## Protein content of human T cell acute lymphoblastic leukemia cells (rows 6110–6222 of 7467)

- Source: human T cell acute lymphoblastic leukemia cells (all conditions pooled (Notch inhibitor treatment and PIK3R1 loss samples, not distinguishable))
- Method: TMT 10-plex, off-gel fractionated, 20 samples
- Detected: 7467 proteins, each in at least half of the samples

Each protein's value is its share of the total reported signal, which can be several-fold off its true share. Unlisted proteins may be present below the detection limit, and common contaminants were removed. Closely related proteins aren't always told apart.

{"Rank": 6110, "Symbol": "CKS1B", "Accession": "P61024", "Description": "Cyclin-dependent kinases regulatory subunit 1", "Amount (ppm)": 1.8, "Found in": "20/20"}
{"Rank": 6111, "Symbol": "INO80B", "Accession": "Q9C086", "Description": "INO80 complex subunit B", "Amount (ppm)": 1.8, "Found in": "10/20"}
{"Rank": 6112, "Symbol": "ARHGAP44", "Accession": "Q17R89", "Description": "Rho GTPase-activating protein 44", "Amount (ppm)": 1.8, "Found in": "20/20"}
{"Rank": 6113, "Symbol": "ASXL2", "Accession": "Q76L83", "Description": "Putative Polycomb group protein ASXL2", "Amount (ppm)": 1.8, "Found in": "20/20"}
{"Rank": 6114, "Symbol": "PDXP", "Accession": "Q96GD0", "Description": "Chronophin", "Amount (ppm)": 1.8, "Found in": "20/20"}
{"Rank": 6115, "Symbol": "JUNB", "Accession": "P17275", "Description": "Transcription factor JunB", "Amount (ppm)": 1.8, "Found in": "20/20"}
{"Rank": 6116, "Symbol": "BLK", "Accession": "P51451", "Description": "Tyrosine-protein kinase Blk", "Amount (ppm)": 1.8, "Found in": "20/20"}
{"Rank": 6117, "Symbol": "ARSB", "Accession": "A0A2U3U034", "Description": "Arylsulfatase B", "Amount (ppm)": 1.8, "Found in": "20/20"}
{"Rank": 6118, "Symbol": "LRRC41", "Accession": "Q15345", "Description": "Leucine-rich repeat-containing protein 41", "Amount (ppm)": 1.8, "Found in": "20/20"}
{"Rank": 6119, "Symbol": "NFKBIL1", "Accession": "Q9UBC1", "Description": "NF-kappa-B inhibitor-like protein 1", "Amount (ppm)": 1.8, "Found in": "20/20"}
{"Rank": 6120, "Symbol": "C12orf66", "Accession": "J3KNH0", "Description": "KICSTOR complex protein C12orf66", "Amount (ppm)": 1.8, "Found in": "10/20"}
{"Rank": 6121, "Symbol": "WDR13", "Accession": "Q9H1Z4", "Description": "WD repeat-containing protein 13", "Amount (ppm)": 1.8, "Found in": "20/20"}
{"Rank": 6122, "Symbol": "SLC9A1", "Accession": "P19634", "Description": "Sodium/hydrogen exchanger 1", "Amount (ppm)": 1.8, "Found in": "20/20"}
{"Rank": 6123, "Symbol": "HENMT1", "Accession": "A0A0A0MRN1", "Description": "HEN1 methyltransferase homolog 1", "Amount (ppm)": 1.8, "Found in": "20/20"}
{"Rank": 6124, "Symbol": "PIEZO1", "Accession": "Q92508", "Description": "Piezo-type mechanosensitive ion channel component 1", "Amount (ppm)": 1.8, "Found in": "20/20"}
{"Rank": 6125, "Symbol": "SLC35F6", "Accession": "Q8N357", "Description": "Solute carrier family 35 member F6", "Amount (ppm)": 1.8, "Found in": "20/20"}
{"Rank": 6126, "Symbol": "POT1", "Accession": "A0A590UJF2", "Description": "Protection of telomeres protein 1", "Amount (ppm)": 1.8, "Found in": "20/20"}
{"Rank": 6127, "Symbol": "ARHGAP29", "Accession": "Q52LW3", "Description": "Rho GTPase-activating protein 29", "Amount (ppm)": 1.8, "Found in": "20/20"}
{"Rank": 6128, "Symbol": "ABHD17B", "Accession": "Q5VST6", "Description": "Alpha/beta hydrolase domain-containing protein 17B", "Amount (ppm)": 1.8, "Found in": "20/20"}
{"Rank": 6129, "Symbol": "SLC7A1", "Accession": "P30825", "Description": "High affinity cationic amino acid transporter 1", "Amount (ppm)": 1.8, "Found in": "20/20"}
{"Rank": 6130, "Symbol": "SLC38A10", "Accession": "Q9HBR0", "Description": "Solute carrier family 38 member 10", "Amount (ppm)": 1.8, "Found in": "20/20"}
{"Rank": 6131, "Symbol": "TUBE1", "Accession": "Q9UJT0", "Description": "Tubulin epsilon chain", "Amount (ppm)": 1.8, "Found in": "20/20"}
{"Rank": 6132, "Symbol": "CLMN", "Accession": "Q96JQ2", "Description": "Calmin", "Amount (ppm)": 1.8, "Found in": "20/20"}
{"Rank": 6133, "Symbol": "PCGF2", "Accession": "P35227", "Description": "Polycomb group RING finger protein 2", "Amount (ppm)": 1.8, "Found in": "20/20"}
{"Rank": 6134, "Symbol": "ZNF142", "Accession": "P52746", "Description": "Zinc finger protein 142", "Amount (ppm)": 1.8, "Found in": "20/20"}
{"Rank": 6135, "Symbol": "HSPA6", "Accession": "P17066", "Description": "Heat shock 70 kDa protein 6", "Amount (ppm)": 1.8, "Found in": "20/20"}
{"Rank": 6136, "Symbol": "FRMPD4", "Accession": "A0A5F9ZH12", "Description": "FERM and PDZ domain-containing protein 4", "Amount (ppm)": 1.8, "Found in": "20/20"}
{"Rank": 6137, "Symbol": "PHLPP2", "Accession": "Q6ZVD8", "Description": "PH domain leucine-rich repeat-containing protein phosphatase 2", "Amount (ppm)": 1.8, "Found in": "20/20"}
{"Rank": 6138, "Symbol": "HIPK1", "Accession": "Q5SQL3", "Description": "Homeodomain-interacting protein kinase 1", "Amount (ppm)": 1.8, "Found in": "20/20"}
{"Rank": 6139, "Symbol": "TAF1A", "Accession": "Q5JRA7", "Description": "TATA box-binding protein-associated factor RNA polymerase I subunit A", "Amount (ppm)": 1.8, "Found in": "20/20"}
{"Rank": 6140, "Symbol": "WDR35", "Accession": "Q9P2L0", "Description": "WD repeat-containing protein 35", "Amount (ppm)": 1.8, "Found in": "20/20"}
{"Rank": 6141, "Symbol": "SIT1", "Accession": "Q9Y3P8", "Description": "Signaling threshold-regulating transmembrane adapter 1", "Amount (ppm)": 1.8, "Found in": "20/20"}
{"Rank": 6142, "Symbol": "C3orf33", "Accession": "Q6P1S2", "Description": "Protein C3orf33", "Amount (ppm)": 1.8, "Found in": "20/20"}
{"Rank": 6143, "Symbol": "PDK2", "Accession": "Q15119", "Description": "[Pyruvate dehydrogenase (acetyl-transferring)] kinase isozyme 2, mitochondrial", "Amount (ppm)": 1.8, "Found in": "20/20"}
{"Rank": 6144, "Symbol": "SLC39A8", "Accession": "Q9C0K1", "Description": "Metal cation symporter ZIP8", "Amount (ppm)": 1.8, "Found in": "20/20"}
{"Rank": 6145, "Symbol": "ZNF618", "Accession": "Q5T7W0", "Description": "Zinc finger protein 618", "Amount (ppm)": 1.8, "Found in": "20/20"}
{"Rank": 6146, "Symbol": "FANCL", "Accession": "Q9NW38", "Description": "E3 ubiquitin-protein ligase FANCL", "Amount (ppm)": 1.8, "Found in": "20/20"}
{"Rank": 6147, "Symbol": "NTAN1", "Accession": "Q96AB6", "Description": "Protein N-terminal asparagine amidohydrolase", "Amount (ppm)": 1.8, "Found in": "20/20"}
{"Rank": 6148, "Symbol": "ZNF324", "Accession": "O75467", "Description": "Zinc finger protein 324A", "Amount (ppm)": 1.8, "Found in": "20/20"}
{"Rank": 6149, "Symbol": "F8A1", "Accession": "P23610", "Description": "40-kDa huntingtin-associated protein", "Amount (ppm)": 1.8, "Found in": "20/20"}
{"Rank": 6150, "Symbol": "SELT", "Accession": "Q6IAK0", "Description": "Selenoprotein T", "Amount (ppm)": 1.8, "Found in": "20/20"}
{"Rank": 6151, "Symbol": "ARHGAP21", "Accession": "Q5T5U3", "Description": "Rho GTPase-activating protein 21", "Amount (ppm)": 1.8, "Found in": "20/20"}
{"Rank": 6152, "Symbol": "WDR45", "Accession": "Q9Y484", "Description": "WD repeat domain phosphoinositide-interacting protein 4", "Amount (ppm)": 1.8, "Found in": "20/20"}
{"Rank": 6153, "Symbol": "GPR180", "Accession": "Q86V85", "Description": "Integral membrane protein GPR180", "Amount (ppm)": 1.8, "Found in": "20/20"}
{"Rank": 6154, "Symbol": "RPP25", "Accession": "Q9BUL9", "Description": "Ribonuclease P protein subunit p25", "Amount (ppm)": 1.8, "Found in": "20/20"}
{"Rank": 6155, "Symbol": "C4orf46", "Accession": "Q504U0", "Description": "Renal cancer differentiation gene 1 protein", "Amount (ppm)": 1.8, "Found in": "20/20"}
{"Rank": 6156, "Symbol": "ZFP64", "Accession": "Q9NTW7", "Description": "Zinc finger protein 64", "Amount (ppm)": 1.8, "Found in": "20/20"}
{"Rank": 6157, "Symbol": "ZNF526", "Accession": "Q8TF50", "Description": "Zinc finger protein 526", "Amount (ppm)": 1.8, "Found in": "20/20"}
{"Rank": 6158, "Symbol": "PRELID3B", "Accession": "Q9Y3B1", "Description": "PRELI domain containing protein 3B", "Amount (ppm)": 1.8, "Found in": "10/20"}
{"Rank": 6159, "Symbol": "ST3GAL4", "Accession": "Q11206", "Description": "CMP-N-acetylneuraminate-beta-galactosamide-alpha-2,3-sialyltransferase 4", "Amount (ppm)": 1.8, "Found in": "20/20"}
{"Rank": 6160, "Symbol": "NBR1", "Accession": "Q14596", "Description": "Next to BRCA1 gene 1 protein", "Amount (ppm)": 1.8, "Found in": "20/20"}
{"Rank": 6161, "Symbol": "CROT", "Accession": "C9J3D7", "Description": "Peroxisomal carnitine O-octanoyltransferase", "Amount (ppm)": 1.8, "Found in": "20/20"}
{"Rank": 6162, "Symbol": "MPV17", "Accession": "G5E9F5", "Description": "MpV17 transgene, murine homolog, glomerulosclerosis, isoform CRA_d", "Amount (ppm)": 1.8, "Found in": "20/20"}
{"Rank": 6163, "Symbol": "DNAJC14", "Accession": "Q6Y2X3", "Description": "DnaJ homolog subfamily C member 14", "Amount (ppm)": 1.7, "Found in": "20/20"}
{"Rank": 6164, "Symbol": "DENND4A", "Accession": "A0A7I2RAZ6", "Description": "C-myc promoter-binding protein", "Amount (ppm)": 1.7, "Found in": "20/20"}
{"Rank": 6165, "Symbol": "RNF138", "Accession": "Q8WVD3", "Description": "E3 ubiquitin-protein ligase RNF138", "Amount (ppm)": 1.7, "Found in": "10/20"}
{"Rank": 6166, "Symbol": "SLC39A11", "Accession": "Q8N1S5", "Description": "Zinc transporter ZIP11", "Amount (ppm)": 1.7, "Found in": "20/20"}
{"Rank": 6167, "Symbol": "PHLDB3", "Accession": "Q6NSJ2", "Description": "Pleckstrin homology-like domain family B member 3", "Amount (ppm)": 1.7, "Found in": "20/20"}
{"Rank": 6168, "Symbol": "SNX4", "Accession": "O95219", "Description": "Sorting nexin-4", "Amount (ppm)": 1.7, "Found in": "20/20"}
{"Rank": 6169, "Symbol": "C2orf68", "Accession": "Q2NKX9", "Description": "UPF0561 protein C2orf68", "Amount (ppm)": 1.7, "Found in": "20/20"}
{"Rank": 6170, "Symbol": "ENOX2", "Accession": "Q16206", "Description": "Ecto-NOX disulfide-thiol exchanger 2", "Amount (ppm)": 1.7, "Found in": "20/20"}
{"Rank": 6171, "Symbol": "SNRK", "Accession": "Q9NRH2", "Description": "SNF-related serine/threonine-protein kinase", "Amount (ppm)": 1.7, "Found in": "20/20"}
{"Rank": 6172, "Symbol": "CDC6", "Accession": "Q99741", "Description": "Cell division control protein 6 homolog", "Amount (ppm)": 1.7, "Found in": "10/20"}
{"Rank": 6173, "Symbol": "PRKAB2", "Accession": "O43741", "Description": "5'-AMP-activated protein kinase subunit beta-2", "Amount (ppm)": 1.7, "Found in": "20/20"}
{"Rank": 6174, "Symbol": "ZNF12", "Accession": "P17014", "Description": "Zinc finger protein 12", "Amount (ppm)": 1.7, "Found in": "20/20"}
{"Rank": 6175, "Symbol": "BRMS1L", "Accession": "Q5PSV4", "Description": "Breast cancer metastasis-suppressor 1-like protein", "Amount (ppm)": 1.7, "Found in": "20/20"}
{"Rank": 6176, "Symbol": "TOP1MT", "Accession": "Q969P6", "Description": "DNA topoisomerase I, mitochondrial", "Amount (ppm)": 1.7, "Found in": "20/20"}
{"Rank": 6177, "Symbol": "NTAQ1", "Accession": "Q96HA8", "Description": "Protein N-terminal glutamine amidohydrolase", "Amount (ppm)": 1.7, "Found in": "20/20"}
{"Rank": 6178, "Symbol": "ZNF614", "Accession": "Q8N883", "Description": "Zinc finger protein 614", "Amount (ppm)": 1.7, "Found in": "20/20"}
{"Rank": 6179, "Symbol": "ZFYVE26", "Accession": "A0A7I2V403", "Description": "Zinc finger FYVE domain-containing protein 26", "Amount (ppm)": 1.7, "Found in": "20/20"}
{"Rank": 6180, "Symbol": "CES3", "Accession": "A0A0C4DFY7", "Description": "Carboxylic ester hydrolase", "Amount (ppm)": 1.7, "Found in": "20/20"}
{"Rank": 6181, "Symbol": "ROBO1", "Accession": "Q9Y6N7", "Description": "Roundabout homolog 1", "Amount (ppm)": 1.7, "Found in": "20/20"}
{"Rank": 6182, "Symbol": "CSNK1D", "Accession": "P48730", "Description": "Casein kinase I isoform delta", "Amount (ppm)": 1.7, "Found in": "20/20"}
{"Rank": 6183, "Symbol": "BRF2", "Accession": "Q9HAW0", "Description": "Transcription factor IIIB 50 kDa subunit", "Amount (ppm)": 1.7, "Found in": "20/20"}
{"Rank": 6184, "Symbol": "TAB3", "Accession": "Q8N5C8", "Description": "TGF-beta-activated kinase 1 and MAP3K7-binding protein 3", "Amount (ppm)": 1.7, "Found in": "20/20"}
{"Rank": 6185, "Symbol": "PAX9", "Accession": "P55771", "Description": "Paired box protein Pax-9", "Amount (ppm)": 1.7, "Found in": "20/20"}
{"Rank": 6186, "Symbol": "D2HGDH", "Accession": "B5MCV2", "Description": "D-2-hydroxyglutarate dehydrogenase, mitochondrial", "Amount (ppm)": 1.7, "Found in": "20/20"}
{"Rank": 6187, "Symbol": "SNX25", "Accession": "A0A494C0S0", "Description": "Sorting nexin-25", "Amount (ppm)": 1.7, "Found in": "20/20"}
{"Rank": 6188, "Symbol": "CYP4V2", "Accession": "Q6ZWL3", "Description": "Cytochrome P450 4V2", "Amount (ppm)": 1.7, "Found in": "20/20"}
{"Rank": 6189, "Symbol": "AP4B1", "Accession": "B1ALD0", "Description": "AP complex subunit beta", "Amount (ppm)": 1.7, "Found in": "20/20"}
{"Rank": 6190, "Symbol": "STK32C", "Accession": "Q86UX6", "Description": "Serine/threonine-protein kinase 32C", "Amount (ppm)": 1.7, "Found in": "20/20"}
{"Rank": 6191, "Symbol": "SFXN3", "Accession": "A0A1P0AYU5", "Description": "Sidoreflexin", "Amount (ppm)": 1.7, "Found in": "20/20"}
{"Rank": 6192, "Symbol": "TENT5C", "Accession": "Q5VWP2", "Description": "Terminal nucleotidyltransferase 5C", "Amount (ppm)": 1.7, "Found in": "20/20"}
{"Rank": 6193, "Symbol": "MED11", "Accession": "I3L2Q0", "Description": "Mediator of RNA polymerase II transcription subunit 11", "Amount (ppm)": 1.7, "Found in": "20/20"}
{"Rank": 6194, "Symbol": "BOD1", "Accession": "Q96IK1", "Description": "Biorientation of chromosomes in cell division protein 1", "Amount (ppm)": 1.7, "Found in": "20/20"}
{"Rank": 6195, "Symbol": "B3GALT6", "Accession": "Q96L58", "Description": "Beta-1,3-galactosyltransferase 6", "Amount (ppm)": 1.7, "Found in": "20/20"}
{"Rank": 6196, "Symbol": "FBXO18", "Accession": "F6UZG9", "Description": "DNA helicase", "Amount (ppm)": 1.7, "Found in": "20/20"}
{"Rank": 6197, "Symbol": "GRK5", "Accession": "P34947", "Description": "G protein-coupled receptor kinase 5", "Amount (ppm)": 1.7, "Found in": "20/20"}
{"Rank": 6198, "Symbol": "APOL3", "Accession": "O95236", "Description": "Apolipoprotein L3", "Amount (ppm)": 1.7, "Found in": "20/20"}
{"Rank": 6199, "Symbol": "HSCB", "Accession": "Q8IWL3", "Description": "Iron-sulfur cluster co-chaperone protein HscB", "Amount (ppm)": 1.7, "Found in": "20/20"}
{"Rank": 6200, "Symbol": "E4F1", "Accession": "H3BUJ7", "Description": "Transcription factor E4F1", "Amount (ppm)": 1.7, "Found in": "20/20"}
{"Rank": 6201, "Symbol": "TAPT1", "Accession": "Q6NXT6", "Description": "Transmembrane anterior posterior transformation protein 1 homolog", "Amount (ppm)": 1.7, "Found in": "10/20"}
{"Rank": 6202, "Symbol": "MYO9A", "Accession": "H3BRD5", "Description": "Unconventional myosin-IXa", "Amount (ppm)": 1.7, "Found in": "20/20"}
{"Rank": 6203, "Symbol": "BAHD1", "Accession": "Q8TBE0", "Description": "Bromo adjacent homology domain-containing 1 protein", "Amount (ppm)": 1.7, "Found in": "20/20"}
{"Rank": 6204, "Symbol": "NDOR1", "Accession": "Q9UHB4", "Description": "NADPH-dependent diflavin oxidoreductase 1", "Amount (ppm)": 1.7, "Found in": "20/20"}
{"Rank": 6205, "Symbol": "FHDC1", "Accession": "Q9C0D6", "Description": "FH2 domain-containing protein 1", "Amount (ppm)": 1.7, "Found in": "20/20"}
{"Rank": 6206, "Symbol": "SELENON", "Accession": "Q9NZV5", "Description": "Selenoprotein N", "Amount (ppm)": 1.7, "Found in": "20/20"}
{"Rank": 6207, "Symbol": "PHF1", "Accession": "E9PQT8", "Description": "PHD finger protein 1", "Amount (ppm)": 1.7, "Found in": "20/20"}
{"Rank": 6208, "Symbol": "SHKBP1", "Accession": "M0R0S1", "Description": "SH3KBP1-binding protein 1", "Amount (ppm)": 1.6, "Found in": "20/20"}
{"Rank": 6209, "Symbol": "TRAPPC1", "Accession": "I3L3S0", "Description": "Trafficking protein particle complex subunit", "Amount (ppm)": 1.6, "Found in": "20/20"}
{"Rank": 6210, "Symbol": "ZC3H6", "Accession": "P61129", "Description": "Zinc finger CCCH domain-containing protein 6", "Amount (ppm)": 1.6, "Found in": "20/20"}
{"Rank": 6211, "Symbol": "ATP8B2", "Accession": "P98198", "Description": "Phospholipid-transporting ATPase ID", "Amount (ppm)": 1.6, "Found in": "20/20"}
{"Rank": 6212, "Symbol": "NUCB1", "Accession": "Q02818", "Description": "Nucleobindin-1", "Amount (ppm)": 1.6, "Found in": "20/20"}
{"Rank": 6213, "Symbol": "POLM", "Accession": "Q9NP87", "Description": "DNA-directed DNA/RNA polymerase mu", "Amount (ppm)": 1.6, "Found in": "20/20"}
{"Rank": 6214, "Symbol": "ZXDC", "Accession": "Q2QGD7", "Description": "Zinc finger protein ZXDC", "Amount (ppm)": 1.6, "Found in": "20/20"}
{"Rank": 6215, "Symbol": "SREBF2", "Accession": "Q12772", "Description": "Sterol regulatory element-binding protein 2", "Amount (ppm)": 1.6, "Found in": "20/20"}
{"Rank": 6216, "Symbol": "VMAC", "Accession": "Q2NL98", "Description": "Vimentin-type intermediate filament-associated coiled-coil protein", "Amount (ppm)": 1.6, "Found in": "20/20"}
{"Rank": 6217, "Symbol": "FOXO3", "Accession": "O43524", "Description": "Forkhead box protein O3", "Amount (ppm)": 1.6, "Found in": "20/20"}
{"Rank": 6218, "Symbol": "XPA", "Accession": "P23025", "Description": "DNA repair protein complementing XP-A cells", "Amount (ppm)": 1.6, "Found in": "20/20"}
{"Rank": 6219, "Symbol": "ELOVL5", "Accession": "Q9NYP7", "Description": "Very long chain fatty acid elongase 5", "Amount (ppm)": 1.6, "Found in": "20/20"}
{"Rank": 6220, "Symbol": "NQO1", "Accession": "B4DLR8", "Description": "NAD(P)H dehydrogenase [quinone] 1", "Amount (ppm)": 1.6, "Found in": "20/20"}
{"Rank": 6221, "Symbol": "MREG", "Accession": "Q8N565", "Description": "Melanoregulin", "Amount (ppm)": 1.6, "Found in": "20/20"}
{"Rank": 6222, "Symbol": "SPAG1", "Accession": "Q07617", "Description": "Sperm-associated antigen 1", "Amount (ppm)": 1.6, "Found in": "20/20"}